2-Piperidinone

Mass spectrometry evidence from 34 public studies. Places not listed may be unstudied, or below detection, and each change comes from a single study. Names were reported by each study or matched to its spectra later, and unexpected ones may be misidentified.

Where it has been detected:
blood plasma (Homo sapiens) — 11 studies
blood serum (Homo sapiens) — 5 studies
urine (Homo sapiens) — 3 studies
feces (Homo sapiens) — 3 studies
blood plasma (Rattus norvegicus) — 2 studies
hemolymph (Cherax tenuimanus) — 1 study
blood serum (Homo sapiens with Plasmodium falciparum) — 1 study
liver (Homo sapiens) — 1 study
feces (Homo sapiens with microbial community) — 1 study
saliva (Homo sapiens) — 1 study
cerebrospinal fluid (Homo sapiens) — 1 study
HT-1080 cells (Homo sapiens) — 1 study
blood serum (Mus musculus) — 1 study
cecum (Mus musculus with Escherichia coli) — 1 study
cecum (Mus musculus) — 1 study
colon contents (Mus musculus) — 1 study
blood plasma (Mus musculus) — 1 study
cecal contents (Mus musculus) — 1 study
colon mucosa (Mus musculus) — 1 study
rumen fluid (Ovis aries) — 1 study
fruit (Phoenix dactylifera) — 1 study
lung (Rattus norvegicus) — 1 study
brown adipose tissue (Rattus norvegicus) — 1 study
feces (microbial community with Homo sapiens) — 1 study

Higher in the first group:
stool of people with primary Clostridioides difficile infection; week 4 vs week 1 after diagnosis: 2.3x (n=36)

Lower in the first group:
blood plasma of healthy adults with overweight or obesity; high-dose glucagon vs placebo, both at 71 h of infusion: 3.1x (n=10)